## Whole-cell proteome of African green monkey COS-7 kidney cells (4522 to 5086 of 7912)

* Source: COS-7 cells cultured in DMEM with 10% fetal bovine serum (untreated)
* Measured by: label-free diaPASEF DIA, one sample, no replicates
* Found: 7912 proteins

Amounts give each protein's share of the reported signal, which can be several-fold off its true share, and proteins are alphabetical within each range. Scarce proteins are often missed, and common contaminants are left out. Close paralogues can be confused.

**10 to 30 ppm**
* A0A0D9QZ45 Biogenesis of lysosome-related organelles complex 1 subunit 1
* A0A0D9R1B8 C2H2-type domain-containing protein
* A0A0D9R4B9 GDP-mannose 4,6-dehydratase
* A0A0D9R4H5 Collagen alpha-1(VI) chain
* A0A0D9R514 K Homology domain-containing protein
* A0A0D9R8M9 Nudix hydrolase domain-containing protein
* A0A0D9R8V2 Chitobiosyldiphosphodolichol beta-mannosyltransferase
* A0A0D9RJV4 palmitoyl-CoA hydrolase
* A0A0D9RM30 ATP binding cassette subfamily D member 1
* A0A0D9RPK5 RRM domain-containing protein
* A0A0D9RT49 G-patch domain containing 2
* A0A0D9RWH4 Mitotic spindle organizing protein 2B
* A0A0D9RWJ9 BCAS3 microtubule associated cell migration factor
* A0A0D9RYP5 CCZ1/INTU/HSP4 first Longin domain-containing protein
* A0A0D9S0C1 Ig-like domain-containing protein
* A0A0D9S5T5 Cingulin
* A0A0D9S5Z0 Protein phosphatase 6 regulatory subunit 1
* A0A0D9S8M6 Uncharacterized protein
* A0A0D9S997 Protein MIS12 homolog
* A0A0D9SAI6 Peptidyl-prolyl cis-trans isomerase D
* A0A0D9SAI8 RAN binding protein 10
* A0A0D9SAL1 Interferon induced transmembrane protein 3
* A0A0D9SB85 Transcription initiation factor IIA subunit 2
* A0A0D9SBA0 Large ribosomal subunit protein bL33m
* A0A0D9SDG9 Solute carrier family 25 member 36
* A0A0D9SDN5 Small ribosomal subunit protein uS17m
* AASS Alpha-aminoadipic semialdehyde synthase, mitochondrial
* ABCB8 Mitochondrial potassium channel ATP-binding subunit
* ACBD5 Acyl-CoA-binding domain-containing protein 5
* ACTMAP Actin maturation protease
* ACTR5 Actin-related protein 5
* ACTR8 Actin-related protein 8
* ADAL N6-Methyl-AMP deaminase
* ADAM17 Disintegrin and metalloproteinase domain-containing protein 17
* AFAP1 Actin filament-associated protein 1
* AGO1 Protein argonaute-1
* AHDC1 AT-hook DNA binding motif containing 1
* AJUBA Ajuba LIM protein
* AKAP10 A-kinase anchor protein 10, mitochondrial
* ALCAM CD166 antigen
* AMMECR1L AMMECR1 like
* AMOTL2 Angiomotin-like protein 2
* ANGEL2 Angel homolog 2
* ANKIB1 Ankyrin repeat and IBR domain-containing protein 1
* ANKMY2 Ankyrin repeat and MYND domain-containing protein 2
* ANKRD46 Ankyrin repeat domain 46
* ANKZF1 tRNA endonuclease ANKZF1
* ANO10 Anoctamin
* ANTXR2 Anthrax toxin receptor
* AP1S2 AP-1 complex subunit sigma-2
* AP4M1 AP-4 complex subunit mu-1
* AP5Z1 Adaptor related protein complex 5 subunit zeta 1
* APOBEC3F DNA dC->dU-editing enzyme APOBEC-3G
* ARB2A ARB2 cotranscriptional regulator A
* ARG1 Arginase
* ARHGAP10 Rho GTPase-activating protein 10
* ARHGAP12 Rho GTPase-activating protein 12
* ARHGEF10 Rho guanine nucleotide exchange factor 10
* ARHGEF12 Rho guanine nucleotide exchange factor 12
* ARHGEF5 Rho guanine nucleotide exchange factor 5
* ARMC5 Armadillo repeat containing 5
* ASAP2 ArfGAP with SH3 domain, ankyrin repeat and PH domain 2
* ASB6 Ankyrin repeat and SOCS box protein 6
* ASF1B Anti-silencing function 1B histone chaperone
* ATP5MJ ATP synthase membrane subunit j
* ATP9A Phospholipid-transporting ATPase
* AUH AU RNA binding methylglutaconyl-CoA hydratase
* B3GAT3 Galactosylgalactosylxylosylprotein 3-beta-glucuronosyltransferase
* BAG5 BAG family molecular chaperone regulator 5
* BAZ2B Bromodomain adjacent to zinc finger domain protein 2B
* BCAT1 Branched-chain-amino-acid aminotransferase
* BECN1 Beclin-1
* BID BH3-interacting domain death agonist
* BLOC1S4 Biogenesis of lysosomal organelles complex 1 subunit 4
* BORCS5 BLOC-1-related complex subunit 5
* BPGM Phosphoglycerate mutase
* C11orf54 Chromosome 11 open reading frame 54
* C15orf40 Chromosome 15 open reading frame 40
* C3 Complement C3
* CACTIN Splicing factor Cactin
* CAMK1 calcium/calmodulin-dependent protein kinase
* CAMSAP2 Calmodulin regulated spectrin associated protein family member 2
* CARS2 Probable cysteine--tRNA ligase, mitochondrial
* CASP6 Caspase-6
* CBR3 Carbonyl reductase (NADPH)
* CBX8 Chromobox 8
* CCDC90B Coiled-coil domain containing 90B
* CCND3 G1/S-specific cyclin-D3
* CCNK Cyclin-K
* CD46 Membrane cofactor protein
* CD55 CD55 molecule (Cromer blood group)
* CD70 CD70 antigen
* CD99L2 CD99 antigen-like protein 2
* CDC45 Cell division cycle 45
* CDK16 cyclin-dependent kinase
* CDK17 cyclin-dependent kinase
* CDK19 cyclin-dependent kinase
* CDKN2B Cyclin dependent kinase inhibitor 2B
* CELSR2 Cadherin EGF LAG seven-pass G-type receptor 2
* CENPB Major centromere autoantigen B
* CENPI Centromere protein I
* CENPO Centromere protein O
* CENPQ Centromere protein Q
* CENPS Centromere protein S
* CENPT Centromere protein T
* CEP55 Centrosomal protein of 55 kDa
* CERS6 Ceramide synthase 6
* CHCHD6 Coiled-coil-helix-coiled-coil-helix domain containing 6
* CHD2 DNA helicase
* CHMP5 Charged multivesicular body protein 5
* CISD1 CDGSH iron sulfur domain 1
* CIZ1 CDKN1A interacting zinc finger protein 1
* CKAP2L Cytoskeleton associated protein 2 like
* CLDN1 Claudin
* CLDND1 Claudin domain-containing protein 1
* CLGN Calmegin
* CLN5 Bis(monoacylglycero)phosphate synthase CLN5
* CLN8 CLN8 transmembrane ER and ERGIC protein
* CLP1 Polyribonucleotide 5'-hydroxyl-kinase Clp1
* CNNM4 Metal transporter
* CNOT6L poly(A)-specific ribonuclease
* CNOT8 poly(A)-specific ribonuclease
* COA6 Cytochrome c oxidase assembly factor 6 homolog
* COG3 Conserved oligomeric Golgi complex subunit 3
* COMMD7 COMM domain containing 7
* COX17 Cytochrome c oxidase copper chaperone
* COX6A1 Cytochrome c oxidase subunit
* CPM Carboxypeptidase M
* CSGALNACT2 Hexosyltransferase
* CTDNEP1 CTD nuclear envelope phosphatase 1
* CTSF Cathepsin F
* CXorf38 Chromosome X open reading frame 38
* CYP3A5 Cytochrome P450 3A
* CYP7B1 25/26-hydroxycholesterol 7alpha-hydroxylase
* DAGLB Diacylglycerol lipase-beta
* DDHD1 DDHD domain containing 1
* DDHD2 DDHD domain containing 2
* DDX31 ATP-dependent RNA helicase
* DDX50 ATP-dependent RNA helicase DDX50
* DENND2B DENN domain containing 2B
* DHDH Trans-1,2-dihydrobenzene-1,2-diol dehydrogenase
* DHODH Dihydroorotate dehydrogenase (quinone), mitochondrial
* DHRS2 Dehydrogenase/reductase 2
* DIAPH3 Diaphanous related formin 3
* DIS3L2 DIS3-like exonuclease 2
* DNAJB12 DnaJ heat shock protein family (Hsp40) member B12
* DNAJB2 DnaJ heat shock protein family (Hsp40) member B2
* DNAJC1 DnaJ homolog subfamily C member 1
* DNAJC15 DnaJ heat shock protein family (Hsp40) member C15
* DNASE2 Deoxyribonuclease-2-alpha
* DNTTIP1 Deoxynucleotidyltransferase terminal-interacting protein 1
* DOCK11 Dedicator of cytokinesis 11
* DPH1 2-(3-amino-3-carboxypropyl)histidine synthase subunit 1
* DTD1 D-aminoacyl-tRNA deacylase
* DTNB Dystrobrevin
* DUSP14 Dual specificity phosphatase 14
* DVL2 Dishevelled segment polarity protein 2
* DXO Decapping nuclease
* ECD Ecdysoneless cell cycle regulator
* EFNB1 Ephrin-B1
* EFNB2 Ephrin-B2
* EMC9 ER membrane protein complex subunit 9
* EML1 EMAP like 1
* ENDOD1 Endonuclease domain containing 1
* ENGASE Cytosolic endo-beta-N-acetylglucosaminidase
* EPHX1 Epoxide hydrolase
* EPS15 Epidermal growth factor receptor substrate 15
* ERGIC1 Endoplasmic reticulum-Golgi intermediate compartment protein
* ERVMER34-1 Endogenous retrovirus group MER34 member 1, envelope
* ESRRA Steroid hormone receptor ERR1
* EXOC1 Exocyst complex component 1
* EXOSC3 Exosome complex component RRP40
* FAAH Fatty-acid amide hydrolase 1
* FAM210A Protein FAM210A
* FAM8A1 Family with sequence similarity 8 member A1
* FBXL18 F-box and leucine rich repeat protein 18
* FBXL20 F-box/LRR-repeat protein 20
* FBXL6 F-box and leucine rich repeat protein 6
* FBXO9 F-box only protein
* FHOD1 Formin homology 2 domain containing 1
* FITM2 Fat storage inducing transmembrane protein 2
* FNBP4 Formin-binding protein 4
* FNTB Protein farnesyltransferase subunit beta
* FPGS Folylpolyglutamate synthase, mitochondrial
* FSD1 Fibronectin type III and SPRY domain-containing protein 1
* GABARAPL1 GABA type A receptor associated protein like 1
* GABPA GA-binding protein alpha chain
* GATC Glutamyl-tRNA(Gln) amidotransferase subunit C, mitochondrial
* GCC1 GRIP and coiled-coil domain-containing protein 1
* GCDH Glutaryl-CoA dehydrogenase, mitochondrial
* GEMIN6 Gem-associated protein 6
* GFER Sulfhydryl oxidase
* GFPT2 glutamine--fructose-6-phosphate transaminase (isomerizing)
* GGA3 Golgi associated, gamma adaptin ear containing, ARF binding protein 3
* GIT2 GIT ArfGAP 2
* GJA1 Gap junction protein
* GLRX Glutaredoxin-1
* GLTP Glycolipid transfer protein
* GM2A Ganglioside GM2 activator
* GOLM1 Golgi membrane protein 1
* GOLM2 Protein GOLM2
* GPATCH11 G patch domain-containing protein 11
* GPATCH4 G patch domain-containing protein 4
* GPATCH8 G-patch domain containing 8
* GPN1 GPN-loop GTPase
* GRIPAP1 GRIP1 associated protein 1
* GSPT2 G1 to S phase transition 2
* GSTZ1 Maleylacetoacetate isomerase
* GTF2H3 General transcription factor IIH subunit 3
* GTPBP8 GTP-binding protein 8
* GXYLT1 Glucoside xylosyltransferase 1
* HACD2 Very-long-chain (3R)-3-hydroxyacyl-CoA dehydratase
* HBEGF Proheparin-binding EGF-like growth factor
* HDGFL3 HDGF like 3
* HEATR6 HEAT repeat-containing protein 6
* HECA Hdc homolog, cell cycle regulator
* HELZ2 3'-5' exoribonuclease HELZ2
* HERC2 E3 ubiquitin-protein ligase HERC2
* HGSNAT Heparan-alpha-glucosaminide N-acetyltransferase
* HMBOX1 Homeobox-containing protein 1
* HMG20A High mobility group protein 20A
* HNMT Histamine N-methyltransferase
* HPF1 Histone PARylation factor 1
* HPS5 Hermansky-Pudlak syndrome 5 protein homolog
* HUS1 Checkpoint protein
* ICMT Protein-S-isoprenylcysteine O-methyltransferase
* IFNGR1 Interferon gamma receptor 1
* IFT140 Intraflagellar transport protein 140 homolog
* IKBKB Inhibitor of nuclear factor kappa-B kinase subunit beta
* IL1RL1 Interleukin-1 receptor-like 1
* INIP SOSS complex subunit C
* INTS4 Integrator complex subunit 4
* INTS8 Integrator complex subunit 8
* IQSEC1 IQ motif and Sec7 domain ArfGEF 1
* ISCA2 Iron-sulfur cluster assembly 2 homolog, mitochondrial
* ITPK1 Inositol-tetrakisphosphate 1-kinase
* IVD Isovaleryl-CoA dehydrogenase, mitochondrial
* IVNS1ABP Influenza virus NS1A binding protein
* JAGN1 Protein jagunal homolog 1
* JAM3 Junctional adhesion molecule C
* KANSL1 KAT8 regulatory NSL complex subunit 1
* KATNB1 Katanin p80 WD40 repeat-containing subunit B1
* KCTD10 Potassium channel tetramerization domain containing 10
* KCTD9 BTB/POZ domain-containing protein KCTD9
* KEAP1 Kelch-like ECH-associated protein 1
* KLHL13 Kelch like family member 13
* KMT2B Histone-lysine N-methyltransferase 2B
* KSR1 non-specific serine/threonine protein kinase
* LATS1 non-specific serine/threonine protein kinase
* LIMCH1 LIM and calponin homology domains 1
* LLGL2 LLGL scribble cell polarity complex component 2
* LMF1 Lipase maturation factor
* LRCH3 Leucine rich repeats and calponin homology domain containing 3
* LRCH4 Leucine-rich repeat and calponin homology domain-containing protein 4
* LRRC42 Leucine-rich repeat-containing protein 42
* LRSAM1 E3 ubiquitin-protein ligase LRSAM1
* LTV1 Protein LTV1 homolog
* LYRM4 LYR motif containing 4
* MAD2L1BP MAD2L1 binding protein
* MAN2A1 Alpha-mannosidase
* MAP3K4 Mitogen-activated protein kinase kinase kinase 4
* MAP7D3 MAP7 domain containing 3
* MASTL Serine/threonine-protein kinase greatwall
* MBD4 Methyl-CpG-binding domain protein 4
* MBOAT1 Membrane bound O-acyltransferase domain containing 1
* MCAM Cell surface glycoprotein MUC18
* MCM3AP Minichromosome maintenance complex component 3 associated protein
* MED15 Mediator of RNA polymerase II transcription subunit 15
* MED18 Mediator of RNA polymerase II transcription subunit 18
* MED21 Mediator of RNA polymerase II transcription subunit 21
* MED30 Mediator of RNA polymerase II transcription subunit 30
* MED9 Mediator of RNA polymerase II transcription subunit 9
* METTL3 mRNA m(6)A methyltransferase
* MICAL1 [F-actin]-monooxygenase MICAL1
* MICU2 Calcium uptake protein 2, mitochondrial
* MID1 E3 ubiquitin-protein ligase Midline-1
* MINK1 non-specific serine/threonine protein kinase
* MISP Mitotic spindle positioning
* MITD1 MIT domain-containing protein 1
* MKNK1 non-specific serine/threonine protein kinase
* MKRN2 E3 ubiquitin-protein ligase makorin-2
* MRPL36 Ribosomal protein
* MRPL57 Mitochondrial ribosomal protein L57
* MRTFB Myocardin related transcription factor B
* MSI1 RNA-binding protein Musashi homolog 1
* MSL1 Male-specific lethal 1 homolog
* MSL3 MSL complex subunit 3
* MSRB3 Peptide-methionine (R)-S-oxide reductase
* MTERF4 Transcription termination factor 4, mitochondrial
* MTF2 Metal-response element-binding transcription factor 2
* MTG1 Mitochondrial GTPase 1
* MTG2 Mitochondrial ribosome-associated GTPase 2
* MTNAP1 Mitochondrial nucleoid associated protein 1
* MTR Methionine synthase
* MXRA8 Matrix remodeling-associated protein 8
* MYBL2 Myb-related protein B
* MYO18A Unconventional myosin-XVIIIa
* MZT1 Mitotic spindle organizing protein 1
* N4BP1 NEDD4-binding protein 1
* N6AMT1 Methyltransferase N6AMT1
* NAA20 N-alpha-acetyltransferase 20
* NAB1 NGFI-A binding protein 1
* NAPRT Nicotinate phosphoribosyltransferase
* NAV1 Neuron navigator 1
* NBAS NBAS subunit of NRZ tethering complex
* NCK2 Cytoplasmic protein
* NDUFAF6 NADH dehydrogenase (ubiquinone) complex I, assembly factor 6
* NEDD1 Protein NEDD1
* NELFE Negative elongation factor E
* NF2 Merlin
* NHLRC3 NHL repeat-containing protein 3
* NIBAN1 Niban apoptosis regulator 1
* NIT1 Deaminated glutathione amidase
* NKTR peptidylprolyl isomerase
* NMNAT3 Nicotinamide-nucleotide adenylyltransferase
* NR2C2AP Nuclear receptor 2C2-associated protein
* NSMCE1 Non-structural maintenance of chromosomes element 1 homolog
* NUDT15 Nucleotide triphosphate diphosphatase NUDT15
* NUMBL Numb-like protein
* NXF3 Nuclear RNA export factor 3
* OPA3 Outer mitochondrial membrane lipid metabolism regulator OPA3
* ORC2 Origin recognition complex subunit 2
* OSBPL1A Oxysterol-binding protein
* OSBPL2 Oxysterol-binding protein
* OSBPL6 Oxysterol-binding protein
* OSGEPL1 N(6)-L-threonylcarbamoyladenine synthase
* OXR1 Oxidation resistance protein 1
* PAAF1 Proteasomal ATPase-associated factor 1
* PALS1 Protein PALS1
* PARD3 Partitioning defective 3 homolog
* PAXIP1 PAX-interacting protein 1
* PBX2 PBX homeobox 2
* PCDHGB7 Protocadherin gamma subfamily B, 7
* PCM1 Pericentriolar material 1
* PCNT Pericentrin
* PDK1 Protein-serine/threonine kinase
* PDP1 [Pyruvate dehydrogenase [acetyl-transferring]]-phosphatase 1, mitochondrial
* PDSS2 Decaprenyl diphosphate synthase subunit 2
* PDXP Chronophin
* PEAK1 Inactive tyrosine-protein kinase PEAK1
* PEX14 Peroxisomal membrane protein PEX14
* PFKFB2 6-phosphofructo-2-kinase/fructose-2,6-bisphosphatase 2
* PHC3 Polyhomeotic homolog 3
* PHF10 PHD finger protein 10
* PIAS1 Protein inhibitor of activated STAT 1
* PIGO GPI ethanolamine phosphate transferase 3
* PKD2 Polycystin-2
* PKMYT1 Membrane-associated tyrosine- and threonine-specific cdc2-inhibitory kinase
* PLA2G15 Lysosomal phospholipase A and acyltransferase
* PLEKHF2 Pleckstrin homology domain-containing family F member 2
* PLXNA1 Plexin-A1
* PMVK Phosphomevalonate kinase
* PNPLA6 lysophospholipase
* PNPLA8 Calcium-independent phospholipase A2-gamma
* POLB DNA polymerase
* POLR3H DNA-directed RNA polymerase subunit
* PPFIA3 PTPRF interacting protein alpha 3
* PPM1B Protein phosphatase 1B
* PPP3CC protein-serine/threonine phosphatase
* PRKG1 cGMP-dependent protein kinase
* PRR11 Proline rich 11
* PSMB9 Proteasome subunit beta
* PSMG4 Proteasome assembly chaperone 4
* PTPN3 Tyrosine-protein phosphatase non-receptor type
* PTPRK Receptor-type tyrosine-protein phosphatase kappa
* PTRH1 peptidyl-tRNA hydrolase
* PUM2 Pumilio RNA binding family member 2
* PWWP2A PWWP domain containing 2A
* PYCR1 Pyrroline-5-carboxylate reductase
* PYGO2 Pygopus family PHD finger 2
* QSER1 Glutamine and serine rich 1
* RAB2B small monomeric GTPase
* RAB6B Ras-related protein Rab-6B
* RAD18 E3 ubiquitin-protein ligase RAD18
* RAF1 RAF proto-oncogene serine/threonine-protein kinase
* RALGAPA2 Ral GTPase activating protein catalytic subunit alpha 2
* RASA2 Ras GTPase-activating protein 2
* RBCK1 RanBP-type and C3HC4-type zinc finger-containing protein 1
* RBFA Ribosome binding factor A
* RBM15B Putative RNA-binding protein 15B
* RBM33 RNA-binding protein 33
* RBM38 RNA-binding protein 38
* RCAN1 Calcipressin-1
* RCC1L RCC1-like G exchanging factor-like protein
* RCOR3 REST corepressor 3
* RDH14 Retinol dehydrogenase 14
* RECQL4 ATP-dependent DNA helicase Q4
* REEP3 Receptor expression-enhancing protein
* RETSAT All-trans-retinol 13,14-reductase
* REX1BD Required for excision 1-B domain containing
* RGS10 Regulator of G protein signaling 10
* RHBDD1 Rhomboid-related protein 4
* RICTOR RPTOR independent companion of MTOR complex 2
* RIMOC1 RAB7A interacting MON1-CCZ1 complex subunit 1
* RIN2 Ras and Rab interactor 2
* RIOX2 Bifunctional lysine-specific demethylase and histidyl-hydroxylase
* RLF RLF zinc finger
* RMDN3 Regulator of microtubule dynamics protein 3
* RNASEH2A Ribonuclease
* RNF181 E3 ubiquitin-protein ligase RNF181
* RNF25 E3 ubiquitin-protein ligase RNF25
* RNF41 E3 ubiquitin-protein ligase NRDP1
* RPP40 Ribonuclease P/MRP subunit p40
* RREB1 Ras-responsive element-binding protein 1
* RUFY3 RUN and FYVE domain containing 3
* RUNX2 Runt-related transcription factor
* RUSF1 RUS family member 1
* RXRA Retinoic acid receptor RXR
* RXRB Retinoid X receptor beta
* SACS Sacsin
* SAMD1 Sterile alpha motif domain containing 1
* SBF1 SET binding factor 1
* SCPEP1 Carboxypeptidase
* SDE2 Replication stress response regulator SDE2
* SELENOO Selenoprotein O
* SELENOS Selenoprotein S
* SEMA7A Semaphorin-7A
* SERINC1 Serine incorporator 1
* SETD7 Histone-lysine N-methyltransferase SETD7
* SETMAR Histone-lysine N-methyltransferase SETMAR
* SFXN4 Sideroflexin 4
* SGTB Small glutamine-rich tetratricopeptide repeat-containing protein beta
* SH2B1 SH2B adapter protein 1
* SH3D19 SH3 domain-containing protein 19
* SHARPIN Sharpin
* SIN3B Paired amphipathic helix protein Sin3b
* SKA1 SKA complex subunit 1
* SKA2 Protein FAM33A
* SKP2 S-phase kinase-associated protein 2
* SLC17A5 Sialin
* SLC26A2 Sulfate transporter
* SLC2A6 Solute carrier family 2, facilitated glucose transporter member 6
* SLC30A7 Zinc transporter
* SLC6A15 Transporter
* SLC6A8 Transporter
* SLC8A1 Sodium/calcium exchanger 1
* SLFN13 Schlafen family member 13
* SMARCAD1 SWI/SNF-related matrix-associated actin-dependent regulator of chromatin subfamily A containing DEAD/H box 1
* SMARCAL1 SWI/SNF-related matrix-associated actin-dependent regulator of chromatin subfamily A-like protein 1
* SMG6 Telomerase-binding protein EST1A
* SNX15 Sorting nexin-15
* SOWAHC Sosondowah ankyrin repeat domain family member C
* SP3 Sp3 transcription factor
* SPAG1 Sperm-associated antigen 1
* SPAST Spastin
* SPDL1 Protein Spindly
* SRRM1 Serine and arginine repetitive matrix 1
* SSH3 protein-serine/threonine phosphatase
* STARD7 StAR-related lipid transfer protein 7, mitochondrial
* STBD1 Starch-binding domain-containing protein 1
* STING1 Stimulator of interferon genes protein
* STXBP1 Syntaxin-binding protein 1
* SUDS3 SDS3 homolog, SIN3A corepressor complex component
* SULF2 Extracellular sulfatase
* SUV39H1 Histone-lysine N-methyltransferase
* SUV39H2 Histone-lysine N-methyltransferase
* SYS1 Protein SYS1 homolog
* SYTL4 Synaptotagmin-like protein 4
* SZRD1 SUZ RNA-binding domain-containing
* TACC1 Transforming acidic coiled-coil containing protein 1
* TAF12 Transcription initiation factor TFIID subunit 12
* TAF4 TATA-box binding protein associated factor 4
* TAF7 Transcription initiation factor TFIID subunit 7
* TANC1 Tetratricopeptide repeat, ankyrin repeat and coiled-coil containing 1
* TAOK3 Serine/threonine-protein kinase TAO3
* TARBP2 RISC-loading complex subunit TARBP2
* TASOR2 Transcription activation suppressor family member 2
* TATDN1 Deoxyribonuclease TATDN1
* TAX1BP1 Tax1 binding protein 1
* TBC1D17 TBC1 domain family member 17
* TBC1D23 TBC1 domain family member 23
* TBC1D25 TBC1 domain family member 25
* TBC1D5 TBC1 domain family member 5
* TCF20 Transcription factor 20
* TDG G/T mismatch-specific thymine DNA glycosylase
* TDRD7 Tudor domain-containing protein 7
* TEC Tyrosine-protein kinase
* TENT4B Terminal nucleotidyltransferase 4B
* TERF2IP Telomeric repeat-binding factor 2-interacting protein 1
* TFB2M rRNA adenine N(6)-methyltransferase
* TGOLN2 Trans-golgi network protein 2
* TGS1 Trimethylguanosine synthase
* THADA tRNA (32-2'-O)-methyltransferase regulator THADA
* THAP11 THAP domain-containing protein 11
* THYN1 Thymocyte nuclear protein 1
* TIMP3 Metalloproteinase inhibitor 3
* TM7SF2 Delta(14)-sterol reductase TM7SF2
* TMA16 Translation machinery-associated protein 16
* TMEM115 Transmembrane protein 115
* TMEM120A Transmembrane protein 120A
* TMEM129 Transmembrane protein 129, E3 ubiquitin ligase
* TMEM132A Transmembrane protein 132A
* TMEM147 BOS complex subunit TMEM147
* TMEM259 Transmembrane protein 259
* TNFRSF10A TNF receptor superfamily member 10a
* TOM1L2 Target of myb1 like 2 membrane trafficking protein
* TOMM40L Translocase of outer mitochondrial membrane 40 like
* TP53BP2 Tumor protein p53 binding protein 2
* TPRG1L Tumor protein p63 regulated 1 like
* TRAFD1 TRAF-type zinc finger domain-containing protein 1
* TRAPPC1 Trafficking protein particle complex subunit
* TRIT1 tRNA dimethylallyltransferase
* TRMT10A tRNA methyltransferase 10 homolog A
* TRUB2 TruB pseudouridine synthase family member 2
* TSC22D4 TSC22 domain family member 4
* TTC39B Tetratricopeptide repeat protein 39B
* TTC4 Tetratricopeptide repeat domain 4
* TTC5 Tetratricopeptide repeat protein 5
* TTC9C Tetratricopeptide repeat protein 9C
* TXNDC15 Thioredoxin domain containing 15
* TYW3 tRNA wybutosine-synthesizing protein 3 homolog
* UBA5 Ubiquitin-like modifier-activating enzyme 5
* UBAP1 Ubiquitin-associated protein 1
* UBASH3A Ubiquitin-associated and SH3 domain-containing protein A
* UBASH3B Ubiquitin-associated and SH3 domain-containing protein B
* UBN2 Ubinuclein 2
* UBR7 Putative E3 ubiquitin-protein ligase UBR7
* UBTD1 Ubiquitin domain containing 1
* URGCP Up-regulator of cell proliferation
* URM1 Ubiquitin-related modifier 1
* USE1 Vesicle transport protein USE1
* USP16 Ubiquitin carboxyl-terminal hydrolase 16
* USP33 Ubiquitin carboxyl-terminal hydrolase
* USP36 ubiquitinyl hydrolase 1
* USP4 Ubiquitin carboxyl-terminal hydrolase
* UTP25 U3 small nucleolar RNA-associated protein 25 homolog
* VAMP5 Vesicle-associated membrane protein 5
* VANGL1 Vang-like protein
* VPS13A Vacuolar protein sorting 13 homolog A
* VPS18 Vacuolar protein sorting-associated protein 18 homolog
* VPS41 Vacuolar protein sorting-associated protein 41 homolog
* VTA1 Vacuolar protein sorting-associated protein VTA1 homolog
* VTI1B Vesicle transport through interaction with t-SNAREs homolog 1B
* WASL Actin nucleation-promoting factor WASL
* WDFY1 WD repeat and FYVE domain containing 1
* WDFY3 WD repeat and FYVE domain-containing protein 3
* WDR41 WD repeat-containing protein 41
* WDR44 WD repeat-containing protein 44
* WDR7 WD repeat-containing protein 7
* WDR91 WD repeat-containing protein 91
* WWC2 WW and C2 domain containing 2
* WWC3 WWC family member 3
* WWTR1 WW domain containing transcription regulator 1
* YBEY YbeY metalloendoribonuclease
* YRDC Threonylcarbamoyl-AMP synthase
* ZBTB43 Zinc finger and BTB domain-containing protein 43
* ZBTB7A Zinc finger and BTB domain-containing protein 7A
* ZFAND5 Zinc finger AN1-type containing 5
* ZFAND6 AN1-type zinc finger protein 6
* ZFC3H1 Zinc finger C3H1-type containing
* ZFHX3 Zinc finger homeobox protein 3
* ZHX2 Zinc fingers and homeoboxes protein 2
* ZKSCAN1 Zinc finger protein with KRAB and SCAN domains 1
* ZMYND11 Zinc finger MYND domain-containing protein 11
* ZNF146 Zinc finger protein OZF
* ZNF24 Zinc finger protein 24
* ZNF281 Zinc finger protein 281
* ZNF324 Zinc finger protein 324
* ZNF330 Zinc finger protein 330
* ZNF462 Zinc finger protein 462
* ZNF609 Zinc finger protein 609
* ZNF644 Zinc finger protein 644
* ZNF830 Zinc finger protein 830
* ZSWIM8 Zinc finger SWIM-type containing 8
* ZWINT ZW10 interacting kinetochore protein